# MSB1 Morphogenesis-related protein MSB1 in Saccharomyces cerevisiae [P21339]

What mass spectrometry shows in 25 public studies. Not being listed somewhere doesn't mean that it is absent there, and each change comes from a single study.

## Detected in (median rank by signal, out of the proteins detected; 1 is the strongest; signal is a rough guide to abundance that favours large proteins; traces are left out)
cultured cells	rank 2100 of 3800 (16 studies, middle half 1900 to 2400)

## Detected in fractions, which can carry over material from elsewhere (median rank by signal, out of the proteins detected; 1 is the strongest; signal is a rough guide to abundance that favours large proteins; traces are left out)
cultured cells, chromatin	rank 1300 of 4300 (2 studies, 1200 to 1300)

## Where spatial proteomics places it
cytosol	yeast cells

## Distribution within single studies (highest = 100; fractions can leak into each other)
fractions of cultured cells: crude membranes 100, ER membranes, Rtn1 immunoisolation 74, whole 56, carbonate-washed membranes 46

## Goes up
2 h recovery vs YPE growth, wild type — Saccharomyces cerevisiae cells — 1.8-fold (n=3)
8 mM DTT (2 h) vs untreated — whole-cell homogenate of Saccharomyces cerevisiae (strain SSY122) cells grown in SCD medium — 3.9-fold (n=3)

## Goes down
desiccated and rehydrated soluble fraction vs total lysate — clarified lysate of Saccharomyces cerevisiae BY4742 cells from log-phase culture — 1.8-fold (n=3)

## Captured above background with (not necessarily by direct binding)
HA-PUB1 WT pull-down vs background control pull-down — anti-HA pull-downs from Saccharomyces cerevisiae cell lysates — 5-fold (n=5)
Lsm7-TAP pull-down vs total extract — TAP-tag purifications from Saccharomyces cerevisiae cells vs total protein extract of Saccharomyces cerevisiae cells — quantified only in Lsm7 pull-down (n=3)
TurboID-V5-Rts3 vs TurboID-V5-Envy — streptavidin pull-downs from biotin-labelled Saccharomyces cerevisiae cells treated with rapamycin (200 ng/ml, 30 min) — 2.8-fold (n=3)
TurboID-V5-Rts3 vs NLS-TurboID-V5-Envy — streptavidin pull-downs from biotin-labelled Saccharomyces cerevisiae cells treated with rapamycin (200 ng/ml, 30 min) — 2.4-fold (n=3)

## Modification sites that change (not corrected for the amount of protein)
S1132 phosphorylation (P21339): rapamycin for 1 h vs untreated, in npr1 deletion cells — Saccharomyces cerevisiae cells grown in synthetic dextrose complete medium — 1.6-fold lower (n=3)
S33 phosphorylation (P21339): nocodazole mitotic arrest (90 min) vs early S-phase (30 min) after release from G1 — W303 Saccharomyces cerevisiae cells synchronized in G1 with alpha factor and released — 2.2-fold higher (n=3)
S33 phosphorylation (P21339): starvation vs exponential growth — Saccharomyces cerevisiae BY4741 cells — quantified only in Exponential (n=2)
S584 phosphorylation (P21339): rapamycin for 1 h vs untreated, in npr1 deletion cells — Saccharomyces cerevisiae cells grown in synthetic dextrose complete medium — 1.6-fold lower (n=3)
S584 phosphorylation (P21339): nitrogen starvation vs exponential growth, wild type — Saccharomyces cerevisiae wild-type cells grown in synthetic dextrose complete medium — 1.9-fold lower (n=6)
S586 phosphorylation (P21339): rapamycin for 1 h vs untreated, in npr1 deletion cells — Saccharomyces cerevisiae cells grown in synthetic dextrose complete medium — 1.7-fold lower (n=3)
S588 phosphorylation (P21339): nitrogen starvation vs exponential growth, wild type — Saccharomyces cerevisiae wild-type cells grown in synthetic dextrose complete medium — 1.7-fold higher (n=6)
S660 phosphorylation (P21339): starvation vs exponential growth — Saccharomyces cerevisiae BY4741 cells — 1.9-fold higher (n=2)
S742 phosphorylation (P21339): nitrogen starvation vs exponential growth, wild type — Saccharomyces cerevisiae wild-type cells grown in synthetic dextrose complete medium — 1.7-fold lower (n=6)
S776 phosphorylation (P21339): rim15 deletion vs wild type, both treated with rapamycin for 1 h — Saccharomyces cerevisiae cells grown in synthetic dextrose complete medium — 2.8-fold lower (n=3)
S776 phosphorylation (P21339): nitrogen starvation vs exponential growth, wild type — Saccharomyces cerevisiae wild-type cells grown in synthetic dextrose complete medium — 2.4-fold lower (n=6)
S796 phosphorylation (P21339): nitrogen starvation vs exponential growth, wild type — Saccharomyces cerevisiae wild-type cells grown in synthetic dextrose complete medium — 1.7-fold lower (n=6)
S816 phosphorylation (P21339): PKA inhibitor vs untreated, in exponential growth — Saccharomyces cerevisiae cells grown in SD medium — 3.7-fold lower (n=3)
S816 phosphorylation (P21339): heat shock vs exponential growth, both untreated — Saccharomyces cerevisiae cells grown in SD medium — 4.6-fold lower (n=3)
S816 phosphorylation (P21339): nitrogen starvation vs exponential growth, wild type — Saccharomyces cerevisiae wild-type cells grown in synthetic dextrose complete medium — 1.7-fold higher (n=6)
S818 phosphorylation (P21339): nitrogen starvation vs exponential growth, wild type — Saccharomyces cerevisiae wild-type cells grown in synthetic dextrose complete medium — 7.5-fold lower (n=6)
S851 phosphorylation (P21339): nitrogen starvation vs exponential growth, wild type — Saccharomyces cerevisiae wild-type cells grown in synthetic dextrose complete medium — 1.6-fold higher (n=6)
S854 phosphorylation (P21339): nitrogen starvation vs exponential growth, wild type — Saccharomyces cerevisiae wild-type cells grown in synthetic dextrose complete medium — 1.9-fold lower (n=6)
S863 phosphorylation (P21339): nitrogen starvation vs exponential growth, wild type — Saccharomyces cerevisiae wild-type cells grown in synthetic dextrose complete medium — 1.8-fold lower (n=6)
S874 phosphorylation (P21339): nitrogen starvation vs exponential growth, wild type — Saccharomyces cerevisiae wild-type cells grown in synthetic dextrose complete medium — 2.2-fold lower (n=6)
S938 phosphorylation (P21339): nitrogen starvation vs exponential growth, wild type — Saccharomyces cerevisiae wild-type cells grown in synthetic dextrose complete medium — 3.8-fold lower (n=6)
T516 phosphorylation (P21339): nitrogen starvation vs exponential growth, wild type — Saccharomyces cerevisiae wild-type cells grown in synthetic dextrose complete medium — 2-fold lower (n=6)
T822 phosphorylation (P21339): rapamycin for 1 h vs untreated, in npr1 deletion cells — Saccharomyces cerevisiae cells grown in synthetic dextrose complete medium — 1.9-fold lower (n=3)
T822 phosphorylation (P21339): nitrogen starvation vs exponential growth, wild type — Saccharomyces cerevisiae wild-type cells grown in synthetic dextrose complete medium — 6.1-fold lower (n=6)